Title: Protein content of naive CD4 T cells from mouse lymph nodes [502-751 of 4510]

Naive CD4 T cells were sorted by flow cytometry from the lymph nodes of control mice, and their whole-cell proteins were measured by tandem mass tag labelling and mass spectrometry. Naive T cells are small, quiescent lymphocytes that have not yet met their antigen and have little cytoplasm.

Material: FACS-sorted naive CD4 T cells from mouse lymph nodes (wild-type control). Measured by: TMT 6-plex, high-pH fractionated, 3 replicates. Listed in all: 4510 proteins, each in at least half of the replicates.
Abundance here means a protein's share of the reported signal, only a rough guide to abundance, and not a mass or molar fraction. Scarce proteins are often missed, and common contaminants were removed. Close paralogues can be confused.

rank	gene	accession	name	amount (ppm)
502	Rpl19	P84099	Large ribosomal subunit protein eL19	460
503	Umps	P13439	Uridine 5'-monophosphate synthase	460
504	Wipf1	Q8K1I7	WAS/WASL-interacting protein family member 1	460
505	Lrba	Q9ESE1	Lipopolysaccharide-responsive and beige-like anchor protein	460
506	Rpl26	P61255	Large ribosomal subunit protein uL24	460
507	Ap1b1	O35643	AP-1 complex subunit beta-1	460
508	Slc25a11	Q9CR62	Mitochondrial 2-oxoglutarate/malate carrier protein	460
509	Usp9x	P70398	Ubiquitin carboxyl-terminal hydrolase 9X	460
510	Atp6v1b2	P62814	V-type proton ATPase subunit B, brain isoform	460
511	Rab10	P61027	Ras-related protein Rab-10	460
512	Psmc6	P62334	26S proteasome regulatory subunit 10B	460
513	Ipo4	Q8VI75	Importin-4	460
514	Tcof1	O08784	Treacle protein	460
515	Itpr2	Q9Z329	Inositol 1,4,5-trisphosphate-gated calcium channel ITPR2	460
516	Prep	Q9QUR6	Prolyl endopeptidase	460
517	Rhog	P84096	Rho-related GTP-binding protein RhoG	450
518	Tardbp	Q921F2	TAR DNA-binding protein 43	450
519	Twf2	Q9Z0P5	Twinfilin-2	450
520	Psma7	Q9Z2U0	Proteasome subunit alpha type-7	450
521	Aars1	Q8BGQ7	Alanine--tRNA ligase, cytoplasmic	450
522	Poldip3	Q8BG81	Polymerase delta-interacting protein 3	450
523	Sltm	Q8CH25	SAFB-like transcription modulator	450
524	Grb2	Q60631	Growth factor receptor-bound protein 2	450
525	Exosc8	Q9D753	Exosome complex component RRP43	450
526	Ipo5	Q8BKC5	Importin-5	450
527	Vrk3	Q8K3G5	Serine/threonine-protein kinase VRK3	450
528	Exosc10	P56960	Exosome complex component 10	450
529	Sucla2	Q9Z2I9	Succinate--CoA ligase [ADP-forming] subunit beta, mitochondrial	450
530	Rpl27	P61358	Large ribosomal subunit protein eL27	450
531	Helz2	E9QAM5	3'-5' exoribonuclease HELZ2	450
532	Wnk1	P83741	Serine/threonine-protein kinase WNK1	450
533	Psma2	P49722	Proteasome subunit alpha type-2	450
534	Adsl	P54822	Adenylosuccinate lyase	450
535	Rbm25	B2RY56	RNA-binding protein 25	450
536	M6pr	P24668	Cation-dependent mannose-6-phosphate receptor	450
537	Nherf1	P70441	Na(+)/H(+) exchange regulatory cofactor NHE-RF1	450
538	Ube4b	Q9ES00	Ubiquitin conjugation factor E4 B	440
539	Tnpo1	Q8BFY9	Transportin-1	440
540	Usp5	P56399	Ubiquitin carboxyl-terminal hydrolase 5	440
541	Cstf1	Q99LC2	Cleavage stimulation factor subunit 1	440
542	Hnrnph2	P70333	Heterogeneous nuclear ribonucleoprotein H2	440
543	Ddx10	Q80Y44	Probable ATP-dependent RNA helicase DDX10	440
544	Rassf2	Q8BMS9	Ras association domain-containing protein 2	440
545	Acin1	Q9JIX8	Apoptotic chromatin condensation inducer in the nucleus	440
546	Srsf6	Q3TWW8	Serine/arginine-rich splicing factor 6	440
547	Hsp90b1	P08113	Endoplasmin	440
548	Cnbp	P53996	CCHC-type zinc finger nucleic acid binding protein	440
549	Xpo1	Q6P5F9	Exportin-1	430
550	Gmip	Q6PGG2	GEM-interacting protein	430
551	Gart	Q64737	Trifunctional purine biosynthetic protein adenosine-3	430
552	Ddx42	Q810A7	ATP-dependent RNA helicase DDX42	430
553	Dnaja2	Q9QYJ0	DnaJ homolog subfamily A member 2	430
554	Camk4	P08414	Calcium/calmodulin-dependent protein kinase type IV	430
555	Pgd	Q9DCD0	6-phosphogluconate dehydrogenase, decarboxylating	430
556	Epsti1	Q8VDI1	Epithelial-stromal interaction protein 1	430
557	Bzw1	Q9CQC6	eIF5-mimic protein 2	430
558	Smu1	Q3UKJ7	WD40 repeat-containing protein SMU1	430
559	B4galnt1	Q09200	Beta-1,4 N-acetylgalactosaminyltransferase 1	430
560	Rps6	P62754	Small ribosomal subunit protein eS6	420
561	Abce1	P61222	ATP-binding cassette sub-family E member 1	420
562	Rela	Q04207	Transcription factor p65	420
563	Asl	Q91YI0	Argininosuccinate lyase	420
564	Dnpep	Q9Z2W0	Aspartyl aminopeptidase	420
565	Ppm1g	Q61074	Protein phosphatase 1G	420
566	Rpl10a	P53026	Large ribosomal subunit protein uL1	420
567	Rbm39	Q8VH51	RNA-binding protein 39	420
568	Psmc5	P62196	26S proteasome regulatory subunit 8	420
569	Dcaf13	Q6PAC3	DDB1- and CUL4-associated factor 13	420
570	Trip12	G5E870	E3 ubiquitin-protein ligase TRIP12	420
571	Mcm5	P49718	DNA replication licensing factor MCM5	420
572	Gars1	Q9CZD3	Glycine--tRNA ligase	420
573	Dus3l	Q91XI1	tRNA-dihydrouridine(47) synthase [NAD(P)(+)]-like	410
574	Rab11b/Rab11a	P46638	Ras-related protein Rab-11B	410
575	Thop1	Q8C1A5	Thimet oligopeptidase	410
576	Esyt2	Q3TZZ7	Extended synaptotagmin-2	410
577	Ap2m1	P84091	AP-2 complex subunit mu	410
578	Rps16	P14131	Small ribosomal subunit protein uS9	410
579	Ahcy	P50247	Adenosylhomocysteinase	410
580	Actl6a	Q9Z2N8	Actin-like protein 6A	410
581	Abcf1	Q6P542	ATP-binding cassette sub-family F member 1	410
582	Traf3ip3	Q8C0G2	TRAF3-interacting JNK-activating modulator	410
583	Tcea1	P10711	Transcription elongation factor A protein 1	410
584	Prkcsh	O08795	Glucosidase 2 subunit beta	410
585	Uba2	Q9Z1F9	SUMO-activating enzyme subunit 2	410
586	Nup107	Q8BH74	Nuclear pore complex protein Nup107	410
587	Sbf1	Q6ZPE2	Myotubularin-related protein 5	400
588	Prkcb	P68404	Protein kinase C beta type	400
589	Ssb	P32067	Lupus La protein homolog	400
590	Mat2a	Q3THS6	S-adenosylmethionine synthase isoform type-2	400
591	Xpo7	Q9EPK7	Exportin-7	400
592	Aars2	Q14CH7	Alanine--tRNA ligase, mitochondrial	400
593	Ralgapa1	Q6GYP7	Ral GTPase-activating protein subunit alpha-1	400
594	Capza2	P47754	F-actin-capping protein subunit alpha-2	400
595	Ap2a2	P17427	AP-2 complex subunit alpha-2	400
596	Rprd1b	Q9CSU0	Regulation of nuclear pre-mRNA domain-containing protein 1B	400
597	Prpf19	Q99KP6	Pre-mRNA-processing factor 19	400
598	Thoc2	B1AZI6	THO complex subunit 2	400
599	Ilkap	Q8R0F6	Integrin-linked kinase-associated serine/threonine phosphatase 2C	400
600	Prpsap1	Q9D0M1	Phosphoribosyl pyrophosphate synthase-associated protein 1	400
601	Atm	Q62388	Serine-protein kinase ATM	400
602	Sipa1	P46062	Signal-induced proliferation-associated protein 1	400
603	Lars1	Q8BMJ2	Leucine--tRNA ligase, cytoplasmic	400
604	Mycbp2	Q7TPH6	E3 ubiquitin-protein ligase MYCBP2	400
605	Chd8	Q09XV5	Chromodomain-helicase-DNA-binding protein 8	400
606	Dock10	Q8BZN6	Dedicator of cytokinesis protein 10	400
607	Ube2m	P61082	NEDD8-conjugating enzyme Ubc12	400
608	Gimap4	Q99JY3	GTPase IMAP family member 4	400
609	Fyn	P39688	Tyrosine-protein kinase Fyn	400
610	Nipbl	Q6KCD5	Nipped-B-like protein	400
611	Tomm34	Q9CYG7	Mitochondrial import receptor subunit TOM34	400
612	Anp32b	Q9EST5	Acidic leucine-rich nuclear phosphoprotein 32 family member B	390
613	Rnh1	Q91VI7	Ribonuclease inhibitor	390
614	Fbl	P35550	rRNA 2'-O-methyltransferase fibrillarin	390
615	Nup214	Q80U93	Nuclear pore complex protein Nup214	390
616	Rab5c	P35278	Ras-related protein Rab-5C	390
617	Prpf3	Q922U1	U4/U6 small nuclear ribonucleoprotein Prp3	390
618	Pspc1	Q8R326	Paraspeckle component 1	390
619	Nup188	Q6ZQH8	Nucleoporin NUP188	390
620	Rbbp5	Q8BX09	Retinoblastoma-binding protein 5	390
621	Pym1	Q8CHP5	Partner of Y14 and mago	390
622	Aprt	P08030	Adenine phosphoribosyltransferase	390
623	Abcf2	Q99LE6	ATP-binding cassette sub-family F member 2	390
624	Vps36	Q91XD6	Vacuolar protein-sorting-associated protein 36	390
625	Ripk1	Q60855	Receptor-interacting serine/threonine-protein kinase 1	390
626	Rpl18a	P62717	Large ribosomal subunit protein eL20	390
627	Cmas	Q99KK2	N-acylneuraminate cytidylyltransferase	380
628	Nat10	Q8K224	RNA cytidine acetyltransferase	380
629	Ttll12	Q3UDE2	Tubulin--tyrosine ligase-like protein 12	380
630	Eif2s1	Q6ZWX6	Eukaryotic translation initiation factor 2 subunit 1	380
631	Eif2s3x	Q9Z0N1	Eukaryotic translation initiation factor 2 subunit 3, X-linked	380
632	Arglu1	Q3UL36	Arginine and glutamate-rich protein 1	380
633	Mtap	Q9CQ65	S-methyl-5'-thioadenosine phosphorylase	380
634	Ddx1	Q91VR5	ATP-dependent RNA helicase DDX1	380
635	Dock11	A2AF47	Dedicator of cytokinesis protein 11	380
636	Hsph1	Q61699	Heat shock protein 105 kDa	380
637	Farsb	Q9WUA2	Phenylalanine--tRNA ligase beta subunit	380
638	Cct6a	P80317	T-complex protein 1 subunit zeta	380
639	Capza1	P47753	F-actin-capping protein subunit alpha-1	380
640	Ikbkb	O88351	Inhibitor of nuclear factor kappa-B kinase subunit beta	380
641	Cybc1	Q3TYS2	Cytochrome b-245 chaperone 1	380
642	Dnttip2	Q8R2M2	Deoxynucleotidyltransferase terminal-interacting protein 2	380
643	Ago1	Q8CJG1	Protein argonaute-1	380
644	Srp54	P14576	Signal recognition particle subunit SRP54	380
645	Myo18a	Q9JMH9	Unconventional myosin-XVIIIa	380
646	Psmc1	P62192	26S proteasome regulatory subunit 4	380
647	Rpn1	Q91YQ5	Dolichyl-diphosphooligosaccharide--protein glycosyltransferase subunit 1	370
648	Raly	Q64012	RNA-binding protein Raly	370
649	Aqr	Q8CFQ3	RNA helicase aquarius	370
650	Mtco2	P00405	Cytochrome c oxidase subunit 2	370
651	Syne1	Q6ZWR6	Nesprin-1	370
652	Wdr6	Q99ME2	tRNA (34-2'-O)-methyltransferase regulator WDR6	370
653	Ptk2b	Q9QVP9	Protein-tyrosine kinase 2-beta	370
654	Lcp2	Q60787	Lymphocyte cytosolic protein 2	370
655	Rab14	Q91V41	Ras-related protein Rab-14	370
656	Septin11	Q8C1B7	Septin-11	370
657	Eef1g	Q9D8N0	Elongation factor 1-gamma	370
658	Por	P37040	NADPH--cytochrome P450 reductase	370
659	Ppp1r12a	Q9DBR7	Protein phosphatase 1 regulatory subunit 12A	370
660	Sqor	Q9R112	Sulfide:quinone oxidoreductase, mitochondrial	370
661	Ranbp3	Q9CT10	Ran-binding protein 3	370
662	Mical1	Q8VDP3	[F-actin]-monooxygenase MICAL1	370
663	H2-Q7/H2-Q9	P14429	H-2 class I histocompatibility antigen, Q7 alpha chain	370
664	Pdlim2	Q8R1G6	PDZ and LIM domain protein 2	370
665	Nsf	P46460	Vesicle-fusing ATPase	360
666	Hsdl1	Q8BTX9	Inactive hydroxysteroid dehydrogenase-like protein 1	360
667	Pcnt	P48725	Pericentrin	360
668	Rfc1	P35601	Replication factor C subunit 1	360
669	Rpl7a	P12970	Large ribosomal subunit protein eL8	360
670	Xrcc5	P27641	X-ray repair cross-complementing protein 5	360
671	Arhgap15	Q811M1	Rho GTPase-activating protein 15	360
672	Oxsr1	Q6P9R2	Serine/threonine-protein kinase OSR1	360
673	Ppwd1	Q8CEC6	Peptidylprolyl isomerase domain and WD repeat-containing protein 1	360
674	Pstpip1	P97814	Proline-serine-threonine phosphatase-interacting protein 1	360
675	Themis	Q8BGW0	Protein THEMIS	360
676	Ncbp3	Q8BZR9	Nuclear cap-binding protein subunit 3	360
677	Cndp2	Q9D1A2	Cytosolic non-specific dipeptidase	360
678	Pck2	Q8BH04	Phosphoenolpyruvate carboxykinase [GTP], mitochondrial	360
679	Arhgdia	Q99PT1	Rho GDP-dissociation inhibitor 1	360
680	Tmem43	Q9DBS1	Transmembrane protein 43	360
681	Rbm27	Q5SFM8	RNA-binding protein 27	360
682	Hdgfl2	Q3UMU9	Hepatoma-derived growth factor-related protein 2	360
683	Dnajc7	Q9QYI3	DnaJ homolog subfamily C member 7	360
684	Mia3	Q8BI84	Transport and Golgi organization protein 1 homolog	360
685	Man2c1	Q91W89	Alpha-mannosidase 2C1	350
686	Tars1	Q9D0R2	Threonine--tRNA ligase 1, cytoplasmic	350
687	Rpl31	P62900	Large ribosomal subunit protein eL31	350
688	Cwc22	Q8C5N3	Pre-mRNA-splicing factor CWC22 homolog	350
689	U2surp	Q6NV83	U2 snRNP-associated SURP motif-containing protein	350
690	Cbfb	Q08024	Core-binding factor subunit beta	350
691	Rbm5	Q91YE7	RNA-binding protein 5	350
692	Vdac2	Q60930	Non-selective voltage-gated ion channel VDAC2	350
693	Aldh4a1	Q8CHT0	Delta-1-pyrroline-5-carboxylate dehydrogenase, mitochondrial	350
694	Atp13a1	Q9EPE9	Endoplasmic reticulum transmembrane helix translocase	350
695	Psmd12	Q9D8W5	26S proteasome non-ATPase regulatory subunit 12	350
696	Ints1	Q6P4S8	Integrator complex subunit 1	350
697	Elac2	Q80Y81	Zinc phosphodiesterase ELAC protein 2	350
698	Septin2	P42208	Septin-2	350
699	Isyna1	Q9JHU9	Inositol-3-phosphate synthase 1	350
700	Sh3gl1	Q62419	Endophilin-A2	350
701	Psmd5	Q8BJY1	26S proteasome non-ATPase regulatory subunit 5	340
702	Ipo7	Q9EPL8	Importin-7	340
703	Surf4	Q64310	Surfeit locus protein 4	340
704	Ik	Q9Z1M8	Protein Red	340
705	Stat5a	P42230	Signal transducer and activator of transcription 5A	340
706	Stk4	Q9JI11	Serine/threonine-protein kinase 4	340
707	Prkdc	P97313	DNA-dependent protein kinase catalytic subunit	340
708	Rpl23	P62830	Large ribosomal subunit protein uL14	340
709	Sp110	Q8BVK9	Sp110 nuclear body protein	340
710	Timm44	O35857	Mitochondrial import inner membrane translocase subunit TIM44	340
711	Dcaf1	Q80TR8	DDB1- and CUL4-associated factor 1	340
712	Lsm8	Q6ZWM4	U6 snRNA-associated Sm-like protein LSm8	340
713	Ddx6	P54823	Probable ATP-dependent RNA helicase DDX6	340
714	Rab6a	P35279	Ras-related protein Rab-6A	340
715	Ncoa5	Q91W39	Nuclear receptor coactivator 5	340
716	Synj1	Q8CHC4	Synaptojanin-1	340
717	Eif2s2	Q99L45	Eukaryotic translation initiation factor 2 subunit 2	340
718	Tbl3	Q8C4J7	Transducin beta-like protein 3	340
719	Pgm3	Q9CYR6	Phosphoacetylglucosamine mutase	340
720	Arfgap2	Q99K28	ADP-ribosylation factor GTPase-activating protein 2	340
721	Igf2r	Q07113	Cation-independent mannose-6-phosphate receptor	340
722	Psmc3	O88685	26S proteasome regulatory subunit 6A	340
723	Psme1	P97371	Proteasome activator complex subunit 1	340
724	Atp2a2	O55143	Sarcoplasmic/endoplasmic reticulum calcium ATPase 2	340
725	Pcca	Q91ZA3	Propionyl-CoA carboxylase alpha chain, mitochondrial	340
726	Eef1d	P57776	Elongation factor 1-delta	330
727	Bod1l	E9Q6J5	Biorientation of chromosomes in cell division protein 1-like 1	330
728	Mogs	Q80UM7	Mannosyl-oligosaccharide glucosidase	330
729	Copb1	Q9JIF7	Coatomer subunit beta	330
730	Aldh9a1	Q9JLJ2	4-trimethylaminobutyraldehyde dehydrogenase	330
731	Rps25	P62852	Small ribosomal subunit protein eS25	330
732	Vps52	Q8C754	Vacuolar protein sorting-associated protein 52 homolog	330
733	Psmd6	Q99JI4	26S proteasome non-ATPase regulatory subunit 6	330
734	Capns1	O88456	Calpain small subunit 1	330
735	Dnajc2	P54103	DnaJ homolog subfamily C member 2	330
736	Itgal	P24063	Integrin alpha-L	330
737	Canx	P35564	Calnexin	330
738	Sema4d	O09126	Semaphorin-4D	330
739	Acadm	P45952	Medium-chain specific acyl-CoA dehydrogenase, mitochondrial	330
740	Cbx5	Q61686	Chromobox protein homolog 5	330
741	Lrrc47	Q505F5	Leucine-rich repeat-containing protein 47	330
742	Idh3g	P70404	Isocitrate dehydrogenase [NAD] subunit gamma 1, mitochondrial	330
743	Nfs1	Q9Z1J3	Cysteine desulfurase	330
744	Aldh16a1	Q571I9	Aldehyde dehydrogenase family 16 member A1	330
745	Cdc37	Q61081	Hsp90 co-chaperone Cdc37	330
746	Sars1	P26638	Serine--tRNA ligase, cytoplasmic	330
747	Eif3d	O70194	Eukaryotic translation initiation factor 3 subunit D	330
748	Gnb2	P62880	Guanine nucleotide-binding protein G(I)/G(S)/G(T) subunit beta-2	330
749	Vps4a	Q8VEJ9	Vacuolar protein sorting-associated protein 4A	330
750	Wasf2	Q8BH43	Actin-binding protein WASF2	330
751	Atad3a	Q925I1	ATPase family AAA domain-containing protein 3A	330